Title: PP_0287, AsmA domain-containing protein in Pseudomonas putida

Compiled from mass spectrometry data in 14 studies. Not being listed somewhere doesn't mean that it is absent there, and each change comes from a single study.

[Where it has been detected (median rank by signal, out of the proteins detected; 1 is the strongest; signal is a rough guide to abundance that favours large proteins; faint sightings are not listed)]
* cultured cells: #360 of 2000 (14 studies, middle half 300 to 440)

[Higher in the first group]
* Pseudomonas putida KT2440 wild-type strain cultures; glucose with acetate vs glucose alone: 1.6x (n=3)
* cells of engineered Pseudomonas putida KT2440 strains; evolved strain LSM1 vs parental strain JE3692, both in high sugar mixture medium: 1.7x (n=4)
* Pseudomonas putida KT2440 isoprenol-producing CRISPRi strains; CRISPRi of PP_0812, PP_0815 vs control strain: 2x (n=3)
* Pseudomonas putida KT2440 CRISPRi strains engineered for isoprenol production; CRISPRi PP_0368+PP_0528+PP_0812 vs control strain: 1.7x (n=3)
* Pseudomonas putida KT2440 CRISPRi strains engineered for isoprenol production; CRISPRi PP_0751+PP_4192 vs control strain: 1.9x (n=3)
* Pseudomonas putida KT2440 CRISPRi strains engineered for isoprenol production; CRISPRi PP_0813+PP_0814+PP_0815 vs control strain: 1.7x (n=3)
* Pseudomonas putida KT2440 CRISPRi strains engineered for isoprenol production; CRISPRi PP_0814+PP_0815+PP_1506 vs control strain: 1.8x (n=3)
* Pseudomonas putida KT2440 engineered strains for isoprenol production; CRISPRi array targeting PP_0368, PP_0528, PP_0751, PP_0815 vs control strain: 4.2x (n=3)

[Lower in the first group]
* genome-reduced Pseudomonas putida KT2440 SEM1.4 cells grown on acetate minimal medium; acetate-evolved clone vs parental strain, both grown in 100 mM acetate: 1.6x (n=4)